Title: Oryza sativa Os06g0140100, Leucine carboxyl methyltransferase 1 homolog

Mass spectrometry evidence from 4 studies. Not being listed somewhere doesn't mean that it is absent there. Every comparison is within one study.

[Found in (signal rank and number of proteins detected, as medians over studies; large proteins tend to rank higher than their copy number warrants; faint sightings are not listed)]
  seed; no. 2400 of 6000 (1 study)
  leaf; no. 2800 of 7000 (2 studies, 2600 to 3100)
  shoot (Oryza sativa with Rhizoctonia solani); no. 2800 of 4300 (1 study)
  shoot; no. 2900 of 4300 (1 study)
  seedling; no. 2900 of 4200 (1 study)